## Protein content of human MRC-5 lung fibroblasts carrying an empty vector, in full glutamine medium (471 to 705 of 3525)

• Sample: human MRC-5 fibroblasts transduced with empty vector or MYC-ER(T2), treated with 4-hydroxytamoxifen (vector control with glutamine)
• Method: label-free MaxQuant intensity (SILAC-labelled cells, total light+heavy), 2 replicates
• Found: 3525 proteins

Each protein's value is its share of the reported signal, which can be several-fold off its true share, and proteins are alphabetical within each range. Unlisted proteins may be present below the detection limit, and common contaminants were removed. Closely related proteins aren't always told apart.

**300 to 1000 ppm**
ATP-binding cassette sub-family E member 1 (ABCE1); Coatomer subunit delta (ARCN1); Actin-related protein 2/3 complex subunit 3 (ARPC3); Atlastin-3 (ATL3); Cofilin-2 (CFL2); Collagen alpha-1(VI) chain (COL6A1); Casein kinase II subunit alpha (CSNK2A1/CSNK2A3); Cysteine and glycine-rich protein 1 (CSRP1); Probable ATP-dependent RNA helicase DDX17 (DDX17); Eukaryotic translation initiation factor 4B (EIF4B); Phenylalanine--tRNA ligase beta subunit (FARSB); Flap endonuclease 1 (FEN1); Peptidyl-prolyl cis-trans isomerase FKBP1A (FKBP1A/FKBP1C); Peptidyl-prolyl cis-trans isomerase FKBP4 (FKBP4); Protein flightless-1 homolog (FLII); Lactoylglutathione lyase (GLO1); Hexokinase-1 (HK1); Heterogeneous nuclear ribonucleoprotein U-like protein 2 (HNRNPUL2); Heterochromatin protein 1-binding protein 3 (HP1BP3); Isocitrate dehydrogenase [NADP] cytoplasmic (IDH1); Microtubule-actin cross-linking factor 1, isoforms 1/2/3/4/5 (MACF1); Core histone macro-H2A.1 (MACROH2A1).
Nuclear autoantigenic sperm protein (NASP); Glycylpeptide N-tetradecanoyltransferase 1 (NMT1); Non-POU domain-containing octamer-binding protein (NONO); Vesicle-fusing ATPase (NSF); Obg-like ATPase 1 (OLA1); 28 kDa heat- and acid-stable phosphoprotein (PDAP1); PDZ and LIM domain protein 5 (PDLIM5); Prefoldin subunit 5 (PFDN5); Proteasome subunit alpha type-1 (PSMA1); 26S proteasome regulatory subunit 10B (PSMC6); Proteasome activator complex subunit 3 (PSME3); Ras-related C3 botulinum toxin substrate 1 (RAC1); Ankycorbin (RAI14); ATP-dependent DNA helicase Q1 (RECQL); Ribonucleoside-diphosphate reductase large subunit (RRM1); Ribosomal L1 domain-containing protein 1 (RSL1D1); RuvB-like 2 (RUVBL2); Plasminogen activator inhibitor 1 (SERPINE1); S-phase kinase-associated protein 1 (SKP1); Serine/arginine-rich splicing factor 2 (SRSF2); Translocon-associated protein subunit gamma (SSR3); Hsc70-interacting protein (ST13/ST13P4/ST13P5).
TAR DNA-binding protein 43 (TARDBP); Tripeptidyl-peptidase 2 (TPP2); Twinfilin-1 (TWF1).

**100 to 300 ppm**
Adenylosuccinate synthetase isozyme 2 (ADSS2); Adenosylhomocysteinase (AHCY); Aldo-keto reductase family 1 member C1 (AKR1C1/AKR1C2); CD166 antigen (ALCAM); THO complex subunit 4 (ALYREF); AP-2 complex subunit mu (AP2M1); DNA repair nuclease/redox regulator APEX1 (APEX1); Apoptosis inhibitor 5 (API5); ADP-ribosylation factor 1 (ARF1); Actin-related protein 2/3 complex subunit 4 (ARPC4); Asparagine synthetase [glutamine-hydrolyzing] (ASNS); Sodium/potassium-transporting ATPase subunit alpha-1 (ATP1A1); Sarcoplasmic/endoplasmic reticulum calcium ATPase 2 (ATP2A2); Plasma membrane calcium-transporting ATPase 1 (ATP2B1).
V-type proton ATPase catalytic subunit A (ATP6V1A); V-type proton ATPase subunit E 1 (ATP6V1E1); Transcription factor BTF3 (BTF3); Calcium-binding protein 39 (CAB39); Calnexin (CANX); Macrophage-capping protein (CAPG); Carbonyl reductase [NADPH] 1 (CBR1); Chromobox protein homolog 3 (CBX3); Chromobox protein homolog 5 (CBX5); CD44 antigen (CD44); Cyclin-dependent kinase 1 (CDK1); Clathrin light chain A (CLTA); UMP-CMP kinase (CMPK1); Cytosolic non-specific dipeptidase (CNDP2).
Collagen alpha-2(VI) chain (COL6A2); Coatomer subunit epsilon (COPE); COP9 signalosome complex subunit 2 (COPS2); COP9 signalosome complex subunit 3 (COPS3); COP9 signalosome complex subunit 4 (COPS4); Cystatin-B (CSTB); Cathepsin B (CTSB); Cathepsin D (CTSD); Disabled homolog 2 (DAB2); Dynactin subunit 1 (DCTN1); Dynactin subunit 2 (DCTN2); DNA damage-binding protein 1 (DDB1); Probable ATP-dependent RNA helicase DDX6 (DDX6); ATP-dependent RNA helicase DHX15 (DHX15).
DnaJ homolog subfamily A member 1 (DNAJA1); DnaJ homolog subfamily A member 2 (DNAJA2); DnaJ homolog subfamily C member 9 (DNAJC9); Dynamin-1-like protein (DNM1L); Dynein light chain Tctex-type 1 (DYNLT1); Proteasome adapter and scaffold protein ECM29 (ECPAS); Endothelial differentiation-related factor 1 (EDF1); Eukaryotic translation initiation factor 2 subunit 1 (EIF2S1); Eukaryotic translation initiation factor 2 subunit 2 (EIF2S2); Eukaryotic translation initiation factor 3 subunit B (EIF3B); Eukaryotic translation initiation factor 3 subunit D (EIF3D); Eukaryotic translation initiation factor 3 subunit H (EIF3H); Eukaryotic translation initiation factor 3 subunit I (EIF3I); Eukaryotic translation initiation factor 3 subunit K (EIF3K).
Eukaryotic translation initiation factor 5B (EIF5B); ELAV-like protein 1 (ELAVL1); S-formylglutathione hydrolase (ESD); Electron transfer flavoprotein subunit beta (ETFB); rRNA 2'-O-methyltransferase fibrillarin (FBL); Fumarate hydratase, mitochondrial (FH); Mitochondrial fission 1 protein (FIS1); Peptidyl-prolyl cis-trans isomerase FKBP3 (FKBP3); Ras GTPase-activating protein-binding protein 1 (G3BP1); Glucose-6-phosphate 1-dehydrogenase (G6PD); 1,4-alpha-glucan-branching enzyme (GBE1); Glutaredoxin-3 (GLRX3); GMP synthase [glutamine-hydrolyzing] (GMPS); Guanine nucleotide-binding protein G(I)/G(S)/G(T) subunit beta-1 (GNB1).
Aspartate aminotransferase, cytoplasmic (GOT1); Glutathione S-transferase Mu 3 (GSTM3); GTP-binding protein 4 (GTPBP4); Histone H2A.V (H2AZ2/H2AZ1); Histone deacetylase 2 (HDAC2); Heme-binding protein 1 (HEBP1); Probable E3 ubiquitin-protein ligase HERC4 (HERC4); Adenosine 5'-monophosphoramidase HINT1 (HINT1); Heterogeneous nuclear ribonucleoprotein A/B (HNRNPAB); Scaffold protein ILK (ILK); MICOS complex subunit MIC60 (IMMT); Lysine--tRNA ligase (KARS1); KH domain-containing, RNA-binding, signal transduction-associated protein 1 (KHDRBS1); Importin subunit alpha-1 (KPNA2).
LIM domain and actin-binding protein 1 (LIMA1); Leukotriene A-4 hydrolase (LTA4H); Mesencephalic astrocyte-derived neurotrophic factor (MANF); Myristoylated alanine-rich C-kinase substrate (MARCKS); Methionine--tRNA ligase, cytoplasmic (MARS1); S-adenosylmethionine synthase isoform type-2 (MAT2A); Methionine adenosyltransferase 2 subunit beta (MAT2B); DNA replication licensing factor MCM3 (MCM3); Malignant T-cell-amplified sequence 1 (MCTS1); Proliferation marker protein Ki-67 (MKI67); Matrix metalloproteinase-14 (MMP14); Myeloid-derived growth factor (MYDGF); Myosin regulatory light polypeptide 9 (MYL9); Unconventional myosin-Ib (MYO1B).
Unconventional myosin-Ic (MYO1C); Alpha-soluble NSF attachment protein (NAPA); Asparagine--tRNA ligase, cytoplasmic (NARS1); Condensin complex subunit 1 (NCAPD2); Nucleolar protein 58 (NOP58); Nuclear protein localization protein 4 homolog (NPLOC4); ADP-sugar pyrophosphatase (NUDT5); Nuclear mitotic apparatus protein 1 (NUMA1); Polyadenylate-binding protein 4 (PABPC4); Platelet-activating factor acetylhydrolase IB subunit beta (PAFAH1B1); Serine/threonine-protein kinase PAK 2 (PAK2); PALM2-AKAP2 fusion protein (PALM2AKAP2); Alpha-parvin (PARVA); Poly(rC)-binding protein 2 (PCBP2).
Programmed cell death protein 5 (PDCD5); Pyridoxal kinase (PDXK); Phosphoacetylglucosamine mutase (PGM3); Phosphatidylinositol-binding clathrin assembly protein (PICALM); Procollagen-lysine,2-oxoglutarate 5-dioxygenase 2 (PLOD2); cAMP-dependent protein kinase catalytic subunit alpha (PRKACA); cAMP-dependent protein kinase type I-alpha regulatory subunit (PRKAR1A); Phosphoserine aminotransferase (PSAT1); Proteasome subunit beta type-3 (PSMB3); Proteasome subunit beta type-7 (PSMB7); 26S proteasome regulatory subunit 6B (PSMC4); 26S proteasome non-ATPase regulatory subunit 7 (PSMD7); 26S proteasome non-ATPase regulatory subunit 8 (PSMD8); Prothymosin alpha (PTMA).
Glutamine--tRNA ligase (QARS1); Ras-related protein Rab-10 (RAB10); Ras-related protein Rab-14 (RAB14); Ras-related protein Rab-3B (RAB3B); Ras-related protein Rab-5C (RAB5C); UV excision repair protein RAD23 homolog B (RAD23B); E3 SUMO-protein ligase RanBP2 (RANBP2); Histone-binding protein RBBP4 (RBBP4); RNA-binding motif protein, X chromosome (RBMX/RBMXL1/RBMXL2); Radixin (RDX); Transforming protein RhoA (RHOA); Large ribosomal subunit protein eL20 (RPL18A); Large ribosomal subunit protein uL14 (RPL23); Large ribosomal subunit protein eL34 (RPL34).
Large ribosomal subunit protein eL42 (RPL36A); Large ribosomal subunit protein eL43 (RPL37A); Small ribosomal subunit protein uS8 (RPS15A); Small ribosomal subunit protein uS14 (RPS29); Ribonucleoside-diphosphate reductase subunit M2 (RRM2); Reticulon-4 (RTN4); RuvB-like 1 (RUVBL1); Small COPII coat GTPase SAR1A (SAR1A); Sterol carrier protein 2 (SCP2); Protein transport protein Sec24D (SEC24D); Serpin B6 (SERPINB6); Splicing factor 1 (SF1); Splicing factor 3A subunit 1 (SF3A1); Splicing factor 3A subunit 3 (SF3A3).
Splicing factor 3B subunit 3 (SF3B3); Endophilin-A2 (SH3GL1); Solute carrier family 25 member 3 (SLC25A3); ADP/ATP translocase 3 (SLC25A6); Structural maintenance of chromosomes protein 1A (SMC1A); Structural maintenance of chromosomes protein 2 (SMC2); Structural maintenance of chromosomes protein 3 (SMC3); Small nuclear ribonucleoprotein Sm D2 (SNRPD2); Small nuclear ribonucleoprotein F (SNRPF); Protein SON (SON); SPATS2-like protein (SPATS2L); Spermidine synthase (SRM); Signal recognition particle subunit SRP54 (SRP54); Signal recognition particle subunit SRP68 (SRP68).
FACT complex subunit SPT16 (SUPT16H); Tax1-binding protein 3 (TAX1BP3); Protein TFG (TFG); Protein-glutamine gamma-glutamyltransferase 2 (TGM2); Mitochondrial import receptor subunit TOM5 homolog (TOMM5); Mitochondrial import receptor subunit TOM70 (TOMM70); Thioredoxin domain-containing protein 5 (TXNDC5); Ubiquitin-conjugating enzyme E2 L3 (UBE2L3/UBE2L5); Ubiquitin-conjugating enzyme E2 N (UBE2N); Ubiquitin-fold modifier 1 (UFM1); Protein unc-13 homolog B (UNC13B); Regulator of nonsense transcripts 1 (UPF1); General vesicular transport factor p115 (USO1); Ubiquitin carboxyl-terminal hydrolase 14 (USP14).
Ubiquitin carboxyl-terminal hydrolase 5 (USP5); Vesicle-associated membrane protein-associated protein A (VAPA); Vesicle-associated membrane protein-associated protein B/C (VAPB); Synaptic vesicle membrane protein VAT-1 homolog (VAT1); Non-selective voltage-gated ion channel VDAC3 (VDAC3); Vacuolar protein sorting-associated protein 35 (VPS35).